**Soluble proteome of soybean first trifoliate leaves under high phosphate supply (rows 1–293 of 1763)**

Soybean (Williams 82) seedlings were germinated in vermiculite and then grown for two weeks in half-strength Hoagland's solution containing 500 µM KH2PO4, a phosphate-sufficient control condition. Soluble proteins were extracted from the first trifoliate leaves, loaded on an SDS-PAGE gel, digested in gel with trypsin and quantified by label-free LC-MS/MS.

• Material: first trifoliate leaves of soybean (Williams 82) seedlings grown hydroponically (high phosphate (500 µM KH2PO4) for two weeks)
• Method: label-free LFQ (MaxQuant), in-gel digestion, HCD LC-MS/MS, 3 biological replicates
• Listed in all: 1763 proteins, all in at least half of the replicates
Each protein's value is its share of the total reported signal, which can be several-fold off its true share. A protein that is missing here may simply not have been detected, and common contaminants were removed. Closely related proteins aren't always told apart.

| gene or accession | protein | amount (%) | detected in |
| --- | --- | --- | --- |
| rbcL | Ribulose bisphosphate carboxylase large chain | 15 | 3/3 |
| RBCS1/RBCS2 | Ribulose bisphosphate carboxylase small subunit, chloroplastic 1 | 6 | 3/3 |
| atpB | ATP synthase subunit beta, chloroplastic | 3.2 | 3/3 |
| CAB3 | Chlorophyll a-b binding protein, chloroplastic | 2.4 | 3/3 |
| atpA | ATP synthase subunit alpha, chloroplastic | 2 | 3/3 |
| LOX1.5 | Linoleate 9S-lipoxygenase-4 | 2 | 3/3 |
| GLYMA_19G106800 | Glyceraldehyde-3-phosphate dehydrogenase | 1.6 | 3/3 |
| GLYMA_15G261900 | Phosphoglycerate kinase | 1.6 | 3/3 |
| LOC100820327 | Chlorophyll a-b binding protein, chloroplastic | 1.4 | 3/3 |
| RCA11 | Rubisco activase | 1.4 | 3/3 |
| psbB | Photosystem II CP47 reaction center protein | 1.4 | 3/3 |
| GLYMA_19G007700 | Carbonic anhydrase | 1.2 | 3/3 |
| GLYMA_12G037400 | Fructose-bisphosphate aldolase | 1.1 | 3/3 |
| C6T8R7 | Chlorophyll a-b binding protein, chloroplastic | 1 | 3/3 |
| psbC | Photosystem II CP43 reaction center protein | 1 | 3/3 |
| LOC100792252 | 33 kDa subunit of oxygen evolving system of photosystem II | 0.91 | 3/3 |
| LOC100785180 | Chlorophyll a-b binding protein, chloroplastic | 0.87 | 3/3 |
| LOC100793805 | Cucumisin | 0.86 | 3/3 |
| LOC100170730 | (S)-2-hydroxy-acid oxidase | 0.78 | 3/3 |
| psbD | Photosystem II D2 protein | 0.77 | 3/3 |
| LOC100805786 | transketolase | 0.76 | 3/3 |
| GLYMA_14G003400 | Chlorophyll a-b binding protein, chloroplastic | 0.7 | 3/3 |
| GLYMA_19G114500 | 5-methyltetrahydropteroyltriglutamate--homocysteine S-methyltransferase | 0.65 | 3/3 |
| GLYMA_07G006900 | Lipoxygenase | 0.62 | 3/3 |
| LOC100786122 | Sedoheptulose-1,7-bisphosphatase, chloroplastic | 0.62 | 3/3 |
| GLYMA_07G112000 | 16 kDa subunit of oxygen evolving system of photosystem II | 0.57 | 3/3 |
| LOC100807732 | Photosystem I reaction center subunit III | 0.55 | 3/3 |
| psbA | Photosystem II protein D1 | 0.51 | 3/3 |
| I1MXB1 | Glycine cleavage system P protein | 0.48 | 3/3 |
| GLYMA_08G180000 | Chlorophyll a-b binding protein, chloroplastic | 0.47 | 3/3 |
| GLYMA_04G193500 | Glyceraldehyde-3-phosphate dehydrogenase | 0.47 | 3/3 |
| LOC100807126 | Phosphoribulokinase | 0.42 | 3/3 |
| psaB | Photosystem I P700 chlorophyll a apoprotein A2 | 0.4 | 3/3 |
| GS-2 | Glutamine synthetase | 0.4 | 3/3 |
| A0A0R4J3Y9 | Serine hydroxymethyltransferase | 0.4 | 3/3 |
| GLYMA_06G015900 | Glyceraldehyde-3-phosphate dehydrogenase | 0.4 | 3/3 |
| petA | Cytochrome f | 0.4 | 3/3 |
| A0A0R0IU60 | RuBisCO large subunit-binding protein subunit beta, chloroplastic | 0.39 | 3/3 |
| Q03773 | Glucan endo-1,3-beta-glucosidase | 0.39 | 3/3 |
| GLYMA_15G026500 | Lipoxygenase | 0.39 | 3/3 |
| I1NBQ5 | NAD-dependent epimerase/dehydratase domain-containing protein | 0.38 | 3/3 |
| C6T868 | Chlorophyll a-b binding protein, chloroplastic | 0.38 | 3/3 |
| psaA | Photosystem I P700 chlorophyll a apoprotein A1 | 0.38 | 3/3 |
| TUFA | Elongation factor Tu, chloroplastic | 0.37 | 3/3 |
| A0A0R4J5K2 | Ferredoxin--NADP reductase, chloroplastic | 0.35 | 3/3 |
| A0A0R0F761 | Ribulose bisphosphate carboxylase/oxygenase activase, chloroplastic | 0.34 | 3/3 |
| LOC100797948 | ATP synthase subunit beta | 0.34 | 3/3 |
| GLYMA_06G113200 | Photosystem II 22 kDa protein, chloroplastic | 0.33 | 3/3 |
| LOC100797290 | F-ATPase gamma subunit | 0.33 | 3/3 |
| LOC100794604 | Chlorophyll a-b binding protein, chloroplastic | 0.32 | 3/3 |
| VSPA/VSP25 | Stem 28 kDa glycoprotein | 0.31 | 3/3 |
| GLYMA_10G078400 | thioredoxin-dependent peroxiredoxin | 0.31 | 3/3 |
| LOC100809241 | Aminomethyltransferase | 0.31 | 3/3 |
| GLYMA_18G116900 | alanine--glyoxylate transaminase | 0.31 | 3/3 |
| GLYMA_02G064700 | Chlorophyll a-b binding protein, chloroplastic | 0.3 | 3/3 |
| LOC100802315 | 23 kDa subunit of oxygen evolving system of photosystem II | 0.3 | 3/3 |
| A0A0R0KKU3 | Uncharacterized protein | 0.29 | 3/3 |
| GLYMA_03G128300 | glutamate synthase (ferredoxin) | 0.29 | 3/3 |
| I1MJ86 | Tr-type G domain-containing protein | 0.29 | 3/3 |
| LOC100785429 | Elongation factor 1-alpha | 0.28 | 3/3 |
| LOC100499794 | 16 kDa subunit of oxygen evolving system of photosystem II | 0.27 | 3/3 |
| ALDH11A2 | NADP-dependent glyceraldehyde-3-phosphate dehydrogenase | 0.27 | 3/3 |
| G9I8U0 | Inositol methyltransferase | 0.27 | 3/3 |
| GLYMA_12G078100 | RuBisCO large subunit-binding protein subunit alpha, chloroplastic | 0.25 | 3/3 |
| LOC100800698 | Stromal 70 kDa heat shock-related protein, chloroplastic | 0.24 | 3/3 |
| GLYMA_07G034800 | Lipoxygenase | 0.24 | 3/3 |
| P93164 | Gamma-glutamyl hydrolase | 0.23 | 3/3 |
| GLYMA_06G194900 | Chlorophyll a-b binding protein, chloroplastic | 0.23 | 3/3 |
| B0M1A4 | Catalase | 0.23 | 3/3 |
| psaD | Photosystem I subunit PsaD | 0.22 | 3/3 |
| LOC100804035 | Clp R domain-containing protein | 0.22 | 3/3 |
| C6SWI3 | Photosystem II 10 kDa polypeptide, chloroplastic | 0.21 | 3/3 |
| GLYMA_16G044900 | Glyceraldehyde-3-phosphate dehydrogenase | 0.21 | 3/3 |
| LOC100786939 | Adenosylhomocysteinase | 0.21 | 3/3 |
| I1JJ05 | 23 kDa subunit of oxygen evolving system of photosystem II | 0.2 | 3/3 |
| GLYMA_01G026700 | Aminotransferase class I/classII large domain-containing protein | 0.2 | 3/3 |
| petB | Cytochrome b6 | 0.2 | 3/3 |
| GLYMA_08G150400 | Beta-glucosidase | 0.2 | 3/3 |
| GLYMA_03G230000 | NAD-dependent epimerase/dehydratase domain-containing protein | 0.2 | 3/3 |
| LOC100817424 | Starch synthase, chloroplastic/amyloplastic | 0.2 | 3/3 |
| LOC100789942 | ADP/ATP translocase | 0.19 | 3/3 |
| GLYMA_15G052400 | Chlorophyll a-b binding protein, chloroplastic | 0.19 | 3/3 |
| K7MNM4 | Cysteine proteinase | 0.19 | 3/3 |
| GLYMA_02G005500 | Malate dehydrogenase | 0.18 | 3/3 |
| Mdh1 | Malate dehydrogenase | 0.18 | 3/3 |
| LOC100783223 | Chlorophyll a-b binding protein, chloroplastic | 0.17 | 3/3 |
| C6TM03 | Malate dehydrogenase | 0.17 | 3/3 |
| B0M1B1 | Peroxisomal glycolate oxidase | 0.17 | 3/3 |
| GLYMA_03G050100 | Ferritin | 0.17 | 3/3 |
| atpE | ATP synthase epsilon chain, chloroplastic | 0.17 | 3/3 |
| HSP90-2 | HSP90-2 | 0.17 | 3/3 |
| P42-1 | Putative NADH-dependent hydroxypyruvate reductase | 0.16 | 3/3 |
| I1KHL5 | Chlorophyll a-b binding protein, chloroplastic | 0.16 | 3/3 |
| atpF | ATP synthase subunit b, chloroplastic | 0.16 | 3/3 |
| I1K4L3 | inositol-3-phosphate synthase | 0.16 | 3/3 |
| LOC100802032 | Ferredoxin--NADP reductase, chloroplastic | 0.15 | 3/3 |
| LOX1.4 | Seed linoleate 9S-lipoxygenase | 0.15 | 3/3 |
| GLYMA_10G067500 | monodehydroascorbate reductase (NADH) | 0.15 | 3/3 |
| GLYMA_15G038100 | Triose-phosphate isomerase | 0.15 | 3/3 |
| GLYMA_13G302900 | Cytochrome b6-f complex iron-sulfur subunit | 0.14 | 3/3 |
| LOC100815330 | Cysteine synthase | 0.14 | 3/3 |
| Q2TFP1 | Tubulin beta chain | 0.14 | 3/3 |
| C6SXP5 | Photosystem I reaction center subunit N, chloroplastic | 0.14 | 3/3 |
| GLYMA_08G115100 | Tubulin alpha chain | 0.14 | 3/3 |
| GLYMA_03G246300 | ribose-5-phosphate isomerase | 0.14 | 3/3 |
| LOC100788043 | Leghemoglobin reductase | 0.14 | 3/3 |
| LOC100305932 | Ferredoxin | 0.14 | 3/3 |
| GLYMA_11G224600 | Cucumisin | 0.14 | 3/3 |
| LOC100799873 | fructose-bisphosphatase | 0.13 | 3/3 |
| SODB | Superoxide dismutase [Fe], chloroplastic | 0.13 | 3/3 |
| GLYMA_08G224400 | V-type proton ATPase catalytic subunit A | 0.13 | 3/3 |
| psbH | Photosystem II reaction center protein H | 0.13 | 3/3 |
| GLYMA_16G089000 | 1-deoxy-D-xylulose-5-phosphate reductoisomerase | 0.13 | 3/3 |
| LOC100815063 | ATP synthase delta chain, chloroplastic | 0.13 | 3/3 |
| CYP2 | Peptidyl-prolyl cis-trans isomerase 2 | 0.13 | 3/3 |
| GLYMA_19G190900 | phosphopyruvate hydratase | 0.13 | 3/3 |
| GSTL5 | In2-1 protein | 0.13 | 3/3 |
| LOC100781948 | Leucine-rich repeat-containing N-terminal plant-type domain-containing protein | 0.13 | 3/3 |
| GLYMA_09G154700 | Chlorophyll a-b binding protein, chloroplastic | 0.13 | 3/3 |
| C6T084 | Uncharacterized protein | 0.12 | 3/3 |
| GLYMA_07G115900 | Nucleoside diphosphate kinase | 0.12 | 3/3 |
| GLYMA_04G020300 | Plastocyanin | 0.12 | 3/3 |
| GLYMA_05G103600 | Peroxidase | 0.12 | 3/3 |
| LOC100798355 | AAA+ ATPase domain-containing protein | 0.12 | 3/3 |
| GLYMA_19G261800 | AAA+ ATPase domain-containing protein | 0.12 | 3/3 |
| LOC100796818 | Peptidase A1 domain-containing protein | 0.12 | 3/3 |
| LOC100813636 | Ferredoxin | 0.12 | 3/3 |
| LOC100784561 | Peptidase A1 domain-containing protein | 0.12 | 3/3 |
| I1J4J6 | Malic enzyme | 0.12 | 3/3 |
| LOC100795933 | Phosphoglycerate kinase | 0.12 | 3/3 |
| A0A0R4J4L1 | NAD-dependent epimerase/dehydratase domain-containing protein | 0.12 | 3/3 |
| LOC100778773 | Peptidase M16C associated domain-containing protein | 0.12 | 3/3 |
| LOC100804547 | Thaumatin-like protein | 0.12 | 3/3 |
| apx2 | Cytosolic ascorbate peroxidase 2 | 0.11 | 3/3 |
| GLYMA_06G101500 | 14-3-3 protein SGF14i | 0.11 | 3/3 |
| C6SWI9 | Photosystem I reaction center subunit VI | 0.11 | 3/3 |
| GER10 | Germin-like protein 10 | 0.11 | 3/3 |
| LOC100818383 | Fructose-bisphosphate aldolase | 0.11 | 3/3 |
| LOC100808526 | alpha-D-xyloside xylohydrolase | 0.11 | 3/3 |
| TCTP | Translationally-controlled tumor protein homolog | 0.11 | 3/3 |
| LOC100808230 | Cytosol aminopeptidase domain-containing protein | 0.11 | 3/3 |
| GLYMA_15G050200 | Actin | 0.11 | 3/3 |
| P24099 | Glutamine synthetase cytosolic isozyme 1 | 0.11 | 3/3 |
| I1K2I1 | Tubulin alpha chain | 0.11 | 3/3 |
| GLYMA_15G262100 | Phosphoglycerate kinase | 0.11 | 3/3 |
| GLYMA_15G089000 | GDSL esterase/lipase | 0.1 | 3/3 |
| LOC100816596 | NAD-dependent epimerase/dehydratase domain-containing protein | 0.1 | 3/3 |
| I1JSX4 | AAA+ ATPase domain-containing protein | 0.1 | 3/3 |
| GLYMA_17G049800 | Germin-like protein | 0.1 | 3/3 |
| DHAR4 | DHAR class glutathione S-transferase | 0.1 | 3/3 |
| GLYMA_14G189400 | Fructose-bisphosphate aldolase | 0.1 | 3/3 |
| C6T3Q7 | Photosystem I reaction center subunit XI, chloroplastic | 0.099 | 3/3 |
| I1JSJ3 | Fructose-bisphosphate aldolase | 0.099 | 3/3 |
| I1L655 | Vacuolar proton pump subunit B | 0.098 | 3/3 |
| GLYMA_06G084200 | Nucleoside phosphorylase domain-containing protein | 0.098 | 3/3 |
| LOC100811399 | glycerophosphodiester phosphodiesterase | 0.098 | 3/3 |
| GLYMA_13G113200 | Peroxiredoxin Q, chloroplastic | 0.094 | 3/3 |
| HrBP1 | Harpin binding protein 1 | 0.094 | 3/3 |
| GAD | Glutamate decarboxylase | 0.093 | 3/3 |
| GLYMA_08G200200 | Acid phosphatase | 0.093 | 3/3 |
| LOC100810816 | Enoyl reductase (ER) domain-containing protein | 0.092 | 3/3 |
| CHR2 | NADP-dependent oxidoreductase domain-containing protein | 0.091 | 3/3 |
| LOC100790112 | UTP--glucose-1-phosphate uridylyltransferase | 0.089 | 3/3 |
| I1NAA5 | Cell division cycle protein 48 homolog | 0.089 | 3/3 |
| GSA1 | Glutamate-1-semialdehyde 2,1-aminomutase, chloroplastic | 0.087 | 3/3 |
| K7MP24 | Endoplasmin homolog | 0.085 | 3/3 |
| I1M442 | Aconitate hydratase | 0.085 | 3/3 |
| P19976 | Ferritin-1, chloroplastic | 0.085 | 3/3 |
| P0CG89 | Histone H4 | 0.083 | 3/3 |
| fusA1 | Elongation factor G-1, chloroplastic | 0.081 | 3/3 |
| A0A0R0GNN3 | Plant heme peroxidase family profile domain-containing protein | 0.08 | 3/3 |
| LOC100799358 | Triosephosphate isomerase, chloroplastic | 0.079 | 3/3 |
| LOC100816266 | CBBY-like protein | 0.078 | 3/3 |
| I1L677 | phosphoglycolate phosphatase | 0.078 | 3/3 |
| LOC100819714 | Glycine cleavage system P protein | 0.078 | 3/3 |
| BMY1 | Beta-amylase | 0.078 | 3/3 |
| EF1Bgamma2 | EF1Bgamma class glutathione S-transferase | 0.078 | 3/3 |
| GLYMA_13G267900 | Uncharacterized protein | 0.077 | 3/3 |
| LOC100820458 | 33 kDa subunit of oxygen evolving system of photosystem II | 0.076 | 3/3 |
| GLYMA_20G249300 | Peptidyl-prolyl cis-trans isomerase | 0.075 | 3/3 |
| C6TM31 | TPM domain-containing protein | 0.074 | 3/3 |
| CAB2 | Chlorophyll a-b binding protein 2, chloroplastic | 0.074 | 3/3 |
| I1JVL6 | 60S ribosomal protein L11 | 0.073 | 3/3 |
| Gmppc2 | Phosphoenolpyruvate carboxylase | 0.073 | 3/3 |
| GLYMA_04G112800 | Photosystem I reaction center subunit V, chloroplastic | 0.073 | 3/3 |
| LOC100527009 | ATP synthase subunit b', chloroplastic | 0.072 | 3/3 |
| LOC547838 | Uncharacterized protein | 0.072 | 3/3 |
| OAS-TL1 | Cysteine synthase | 0.071 | 3/3 |
| C6TEH0 | Rhodanese domain-containing protein | 0.071 | 3/3 |
| LOC100792394 | Fructose-bisphosphate aldolase | 0.071 | 3/3 |
| A0A0R4J3C9 | Serine hydroxymethyltransferase | 0.07 | 3/3 |
| LOC100787994 | S-adenosylmethionine synthase | 0.069 | 3/3 |
| I1L8R1 | Large ribosomal subunit protein uL4 C-terminal domain-containing protein | 0.069 | 3/3 |
| GLYMA_14G085600 | Cysteine proteinase | 0.068 | 3/3 |
| GLYMA_19G130800 | glutamate synthase (ferredoxin) | 0.067 | 3/3 |
| I1L1K7 | RNA helicase | 0.066 | 3/3 |
| GLYMA_15G107900 | F-ATPase gamma subunit | 0.066 | 3/3 |
| LOC547792 | Aspartate aminotransferase | 0.066 | 3/3 |
| C6T857 | Isocitrate dehydrogenase | 0.065 | 3/3 |
| I1NBF8 | ADP-ribosylation factor | 0.065 | 3/3 |
| C6T0B7 | Glycine cleavage system H protein | 0.064 | 3/3 |
| LOC100780166 | phosphoglucomutase (alpha-D-glucose-1,6-bisphosphate-dependent) | 0.064 | 3/3 |
| LOC100794734 | 2,3-bisphosphoglycerate-independent phosphoglycerate mutase | 0.064 | 3/3 |
| psaC | Photosystem I iron-sulfur center | 0.064 | 3/3 |
| LOC100781676 | transketolase | 0.064 | 3/3 |
| LOC100786617 | Clathrin heavy chain | 0.063 | 3/3 |
| O22518 | Small ribosomal subunit protein uS2 | 0.063 | 3/3 |
| LOC100527579 | Ubiquitin-like domain-containing protein | 0.062 | 3/3 |
| IFR2 | Isoflavone reductase homolog 2 | 0.062 | 3/3 |
| LOC100807439 | Uncharacterized protein | 0.062 | 3/3 |
| I1KJ35 | Beta-glucosidase | 0.062 | 3/3 |
| A0A0R0K962 | Chlorophyll a-b binding protein, chloroplastic | 0.061 | 2/3 |
| LOC100783173 | malate dehydrogenase | 0.061 | 3/3 |
| LOC100807796 | Aminotransferase class I/classII large domain-containing protein | 0.06 | 3/3 |
| I1MTV4 | ribulose-phosphate 3-epimerase | 0.06 | 3/3 |
| LOC100805606 | Photosystem II stability/assembly factor | 0.06 | 3/3 |
| I1MGE7 | ATP citrate synthase | 0.059 | 3/3 |
| PR1-8 | Pathosis-related protein 1 | 0.059 | 3/3 |
| GLYMA_14G061500 | Uncharacterized protein | 0.058 | 3/3 |
| DRR1 | Dirigent protein | 0.058 | 3/3 |
| GLYMA_08G211700 | Phospholipase D | 0.058 | 3/3 |
| A0A0R0H449 | Histone H2B | 0.058 | 3/3 |
| GLYMA_18G057900 | NAD-dependent epimerase/dehydratase domain-containing protein | 0.058 | 3/3 |
| O80412 | Mitochondrial phosphate transporter | 0.058 | 3/3 |
| Cyp1 | Peptidyl-prolyl cis-trans isomerase 1 | 0.057 | 3/3 |
| GLYMA_10G261200 | Plant basic secretory protein (BSP) family protein | 0.056 | 3/3 |
| GLYMA_05G243800 | Small ribosomal subunit protein RACK1 | 0.056 | 3/3 |
| A0A0R4J5K4 | 40S ribosomal protein S4 | 0.056 | 3/3 |
| A0A0R0H8B1 | FAS1 domain-containing protein | 0.056 | 3/3 |
| LOC100808020 | Protein RETICULATA-RELATED 4, chloroplastic | 0.055 | 3/3 |
| GLYMA_19G009700 | peptidylprolyl isomerase | 0.055 | 3/3 |
| LOC100796103 | 6-phosphogluconate dehydrogenase, decarboxylating | 0.055 | 3/3 |
| GAPC1 | Glyceraldehyde-3-phosphate dehydrogenase | 0.055 | 3/3 |
| LOC100820335 | Chlorophyll a-b binding protein, chloroplastic | 0.055 | 3/3 |
| I1LNY2 | Ribosomal protein | 0.055 | 3/3 |
| I1NC94 | GDP-mannose 3,5-epimerase | 0.054 | 3/3 |
| ALDH11A1 | NADP-dependent glyceraldehyde-3-phosphate dehydrogenase | 0.054 | 3/3 |
| A0A0R0HJA5 | Superoxide dismutase | 0.054 | 3/3 |
| K7LBC4 | ADF-H domain-containing protein | 0.054 | 3/3 |
| GLYMA_04G045000 | adenine phosphoribosyltransferase | 0.054 | 3/3 |
| I1NAK9 | 1,4-alpha-glucan-branching enzyme 1, chloroplastic/amyloplastic | 0.054 | 3/3 |
| GLYMA_07G040100 | Subtilisin-like protease SBT1.4 | 0.053 | 3/3 |
| I1LGB7 | Small ribosomal subunit protein uS5 | 0.053 | 3/3 |
| GLYMA_14G064500 | Cucumisin | 0.053 | 3/3 |
| Q71EW8 | Methionine synthase | 0.053 | 3/3 |
| A0A0R0I0B9 | KH type-2 domain-containing protein | 0.052 | 3/3 |
| LOC100802730 | phosphoglucomutase (alpha-D-glucose-1,6-bisphosphate-dependent) | 0.052 | 3/3 |
| RCAalpha | Alpha-form rubisco activase | 0.052 | 3/3 |
| GLYMA_13G144800 | Adenosine kinase | 0.051 | 3/3 |
| LOC100811552 | mitochondrial processing peptidase | 0.051 | 3/3 |
| A0A0R0EJA3 | Calreticulin | 0.051 | 3/3 |
| A0A0R0HW29 | Malate dehydrogenase [NADP], chloroplastic | 0.051 | 3/3 |
| LOC100820546 | Chaperonin CPN60-2, mitochondrial | 0.051 | 3/3 |
| GLYMA_02G019600 | Uncharacterized protein | 0.051 | 3/3 |
| LOC100306646 | 40S ribosomal protein S18 | 0.05 | 3/3 |
| GLYMA_03G215300 | Large ribosomal subunit protein uL15/eL18 domain-containing protein | 0.05 | 3/3 |
| C6THR8 | NAD(P)-binding domain-containing protein | 0.05 | 3/3 |
| GLYMA_08G063800 | Malate dehydrogenase | 0.05 | 3/3 |
| GLYMA_13G291300 | Ketol-acid reductoisomerase | 0.05 | 3/3 |
| GLYMA_08G035400 | Lactoylglutathione lyase | 0.05 | 3/3 |
| C6SV94 | 40S ribosomal protein S14 | 0.049 | 3/3 |
| AKR1 | Probable aldo-keto reductase 1 | 0.049 | 3/3 |
| I1KM16 | caffeoyl-CoA O-methyltransferase | 0.049 | 3/3 |
| LOC100788630 | Peptidase A1 domain-containing protein | 0.048 | 3/3 |
| GLYMA_06G070500 | GTP-binding nuclear protein | 0.048 | 3/3 |
| GLYMA_10G205500 | phosphoenolpyruvate carboxylase | 0.048 | 3/3 |
| C6TFG0 | Uncharacterized protein | 0.048 | 3/3 |
| LOC100806646 | Alpha-1,4 glucan phosphorylase | 0.048 | 3/3 |
| I1KG04 | Methylenetetrahydrofolate reductase | 0.048 | 3/3 |
| LOC732565 | alanine--glyoxylate transaminase | 0.047 | 3/3 |
| I1KAB7 | Protein disulfide-isomerase | 0.047 | 3/3 |
| LOC100802859 | Plasma membrane ATPase | 0.047 | 3/3 |
| GLYMA_20G168100 | 60S ribosomal protein L3 | 0.047 | 3/3 |
| LOC100499625 | Aconitate hydratase | 0.046 | 3/3 |
| GLYMA_02G124500 | Histidine kinase/HSP90-like ATPase domain-containing protein | 0.046 | 3/3 |
| I1JSB6 | NmrA-like domain-containing protein | 0.045 | 3/3 |
| GLYMA_02G215700 | Metalloendoproteinase 1 | 0.045 | 3/3 |
| MIPS4 | Myo-inositol-1-phosphate synthase | 0.045 | 3/3 |
| GLYMA_07G020000 | Ribosomal protein L30 ferredoxin-like fold domain-containing protein | 0.045 | 3/3 |
| I1NAI6 | Peroxiredoxin | 0.045 | 3/3 |
| GLYMA_17G125700 | Chloroplast RNA binding protein | 0.045 | 3/3 |
| LOC100792750 | glycerophosphodiester phosphodiesterase | 0.045 | 3/3 |
| LOC100811654 | 60S ribosomal protein L12 | 0.045 | 3/3 |
| PEPC4 | Phosphoenolpyruvate carboxylase | 0.044 | 3/3 |
| C6T4F9 | Nucleoside diphosphate kinase | 0.043 | 3/3 |
| GLYMA_18G290800 | Actin | 0.043 | 3/3 |
| GLYMA_02G120900 | UDP-arabinopyranose mutase | 0.042 | 3/3 |
| TEFS1 | Elongation factor 1-alpha | 0.042 | 3/3 |
| UGD1 | UDP-glucose 6-dehydrogenase 1 | 0.042 | 3/3 |
| C6SWE0 | Peroxiredoxin | 0.042 | 3/3 |
| LOC100814751 | 20 kDa chaperonin, chloroplastic | 0.042 | 3/3 |
| C6TLV6 | 40S ribosomal protein S3a | 0.042 | 3/3 |
| C6T7Y1 | Actin | 0.041 | 3/3 |

Rubisco large and small subunits, chloroplast ATP synthase, light-harvesting chlorophyll a-b binding proteins and Calvin cycle enzymes dominate, as expected for green leaf tissue. Photorespiratory enzymes such as glycolate oxidase, glycine cleavage P protein and serine hydroxymethyltransferase also rank high. Lipoxygenases and the 28 kDa stem glycoprotein (VSPA) are prominent; these vegetative storage proteins are known to accumulate in soybean leaves.